Title: LOC101256232 (Activator of Hsp90 ATPase AHSA1-like N-terminal domain-containing protein), Solanum lycopersicum

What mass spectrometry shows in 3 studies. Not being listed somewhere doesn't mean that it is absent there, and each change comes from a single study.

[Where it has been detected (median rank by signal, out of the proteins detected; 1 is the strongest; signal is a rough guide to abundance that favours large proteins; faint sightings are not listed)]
  stamen | no. 890 of 2100 (1 study)
  leaf | no. 1000 of 2100 (1 study)

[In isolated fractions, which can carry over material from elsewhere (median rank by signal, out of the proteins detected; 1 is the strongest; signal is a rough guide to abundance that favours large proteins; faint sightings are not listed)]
  phloem exudate | no. 310 of 1900 (1 study)